**ZBTB5 Zinc finger and BTB domain-containing protein 5 in Homo sapiens**

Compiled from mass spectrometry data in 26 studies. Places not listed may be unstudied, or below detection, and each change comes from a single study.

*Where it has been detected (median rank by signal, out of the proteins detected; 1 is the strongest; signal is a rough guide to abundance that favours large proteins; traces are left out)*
• NB1 cells  #3200 of 6700 (1 study)
• D283 Med cells  #4500 of 9600 (1 study)
• MDA-MB-468 cells  #6400 of 11000 (1 study)
• Huh7 cells  #6700 of 11000 (1 study)
• LS180 cells  #7500 of 11000 (1 study)
• HCT116 cells  #7500 of 11000 (1 study)

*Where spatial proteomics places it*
• nucleus  NCI-H1568 cells, NCI-H1975 cells, NCI-H2009 cells, NCI-H727 cells, HEK293 cells
• nucleosol  HCC827 cells, NCI-H322 cells

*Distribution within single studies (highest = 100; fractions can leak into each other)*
• HCC1187 cells 100, HCC70 cells 78, BT-549 cells 62, HCC1937 cells 53, down to HCC1954 cells 40
• fractions of neural stem cells: nucleus 100, whole 70, cytosol 29

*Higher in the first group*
• MLN4924 vs DMSO in complete medium, in human HEK293T cells: 1.8-fold (n=4)
• day 4 vs day 0 of neuronal differentiation, in H9 human embryonic stem cells differentiating into induced neurons by NGN2 induction: 2.4-fold (n=2)
• day 6 vs day 0 of neuronal differentiation, in H9 human embryonic stem cells differentiating into induced neurons by NGN2 induction: 2.9-fold (n=2)
• day 8 vs day 0 of neuronal differentiation, in H9 human embryonic stem cells differentiating into induced neurons by NGN2 induction: 2.6-fold (n=2)
• day 10 vs day 0 of neuronal differentiation, in H9 human embryonic stem cells differentiating into induced neurons by NGN2 induction: 2.6-fold (n=2)
• day 12 vs day 0 of neuronal differentiation, in H9 human embryonic stem cells differentiating into induced neurons by NGN2 induction: 2.8-fold (n=2)
• large cell neuroendocrine carcinoma vs adenocarcinoma, in early-stage non-small cell lung cancer tumours: 1.6-fold (n=10)

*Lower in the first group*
• EBV infection (4 days) vs uninfected, in primary B cells isolated from human peripheral blood and cultured: 1.7-fold (n=3)
• SARS-CoV infection (48 h) vs mock, in human Huh7 hepatoma cells: 1.5-fold (n=3)
• PRLX-93936 (500 nM, 10 h) vs DMSO, in human PANC-1 pancreatic cancer cells: 1.7-fold (n=3)

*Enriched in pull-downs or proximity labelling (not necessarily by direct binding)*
• modified AMANZI A RNA pull-down vs sense control RNA pull-down, in RNA pull-downs from nuclear extract of human cultured cells: 2.6-fold (n=3)
• unmodified AMANZI A RNA pull-down vs sense control RNA pull-down, in RNA pull-downs from nuclear extract of human cultured cells: 2.1-fold (n=3)
• AMANZI G RNA pull-down vs sense control RNA pull-down, in RNA pull-downs from nuclear extract of human cultured cells: 2.4-fold (n=3)
• EGFP-MAST1 truncation mast27 pull-down vs EGFP alone, in GFP-Trap pull-downs from human HEK293 cells overexpressing EGFP-tagged constructs: 8.8-fold (n=3)
• EGFP-MAST1 truncation mast116 pull-down vs EGFP alone, in GFP-Trap pull-downs from human HEK293 cells overexpressing EGFP-tagged constructs: 9.9-fold (n=3)
• EGFP-MAST1 truncation mast168 pull-down vs EGFP alone, in GFP-Trap pull-downs from human HEK293 cells overexpressing EGFP-tagged constructs: 16-fold (n=3)
• GFP-TRIB3 pull-down vs GFP alone, in anti-GFP pull-downs from human HEK293T cells transiently expressing GFP-fusion proteins: quantified only in TRIB3 WT (n=3)
• GFP-TRIB3 N-terminal deletion pull-down vs GFP alone, in anti-GFP pull-downs from human HEK293T cells transiently expressing GFP-fusion proteins: quantified only in TRIB3 dN (n=3)
• GFP-TRIB3 C-terminal deletion pull-down vs GFP alone, in anti-GFP pull-downs from human HEK293T cells transiently expressing GFP-fusion proteins: quantified only in TRIB3 dC (n=3)
• HA-FBXO31(ΔF-box, D334N) pull-down vs no-bait control, untreated cells, in anti-HA pull-downs from FBXO31-knockout human HEK293T cells expressing HA-FBXO31(ΔF-box, D334N) vs FBXO31-knockout human HEK293T cells without HA-tagged bait, anti-HA pull-downs: quantified only in D334N IP (n=3)
• TurboID-TRIM52 pull-down vs TurboID-EGFP pull-down, both untreated, in streptavidin pull-downs of biotinylated proteins from human RKO cells expressing TurboID-TRIM52 vs streptavidin pull-downs of biotinylated proteins from human RKO cells expressing TurboID-EGFP: quantified only in TRIM52 untreated (n=3)
• anti-SUMO2/3 IP vs control IgG IP, in SENP3 knockout cells, in immunoprecipitates from human U2OS cells: quantified only in KO SUMO2/3 IP (n=3)
• SUMO2/3 pull-down vs IgG control pull-down, vehicle-treated, in RIME chromatin pull-downs from human VCaP cells: quantified only in SUMO DMSO vehicle (n=3)

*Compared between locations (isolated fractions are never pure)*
• nucleus vs cytosol, in human neural stem cells: 3.1-fold higher (n=4)

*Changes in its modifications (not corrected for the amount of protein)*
• S196 phosphorylation (O15062): 30 min anti-IgM stimulation vs unstimulated, both with DMSO solvent, in human BL-2 Burkitt lymphoma cells: 5.3-fold higher (n=2)
• S196 phosphorylation (O15062): vvDD-IL2 vaccinia virus infection vs mock, in human PANC-1 pancreatic carcinoma cells: 2.7-fold higher (n=4)
• S208 phosphorylation (O15062): 10% serum (10 min) vs untreated, in human BT-474 cells: 23-fold higher (n=4)
• S208 phosphorylation (O15062): 10% serum (10 min) vs untreated, in human DLD-1 cells: 89-fold higher (n=4)
• S208 phosphorylation (O15062): 10% serum (10 min) vs untreated, in human HaCaT cells: 170-fold higher (n=4)
• S208 phosphorylation (O15062): additional 10% serum (10 min) vs untreated, in human SU-DHL-4 cells: 5.2-fold higher (n=4)
• S234 phosphorylation (O15062): MRTX1257 (72 h) vs DMSO, in human NCI-H358 lung cancer cells: 1.6-fold higher (n=4)
• S298 phosphorylation (O15062): 30 min anti-IgM stimulation vs unstimulated, both with DMSO solvent, in human BL-2 Burkitt lymphoma cells: 1.5-fold lower (n=2)
• S371 phosphorylation (O15062): MRTX1257 (24 h) vs DMSO, in human MIA PaCa-2 pancreatic cancer cells: 1.4-fold higher (n=4)
• S371 phosphorylation (O15062): 10% serum (10 min) vs untreated, in human MIA PaCa-2 cells: 24-fold lower (n=4)
• S371 phosphorylation (O15062): 4 days vs 0 min of differentiation, in human pluripotent stem cells differentiating into cerebral organoids: 1.8-fold higher (n=4)
• S371 phosphorylation (O15062): 8 days vs 0 min of differentiation, in human pluripotent stem cells differentiating into cerebral organoids: 2.7-fold higher (n=4)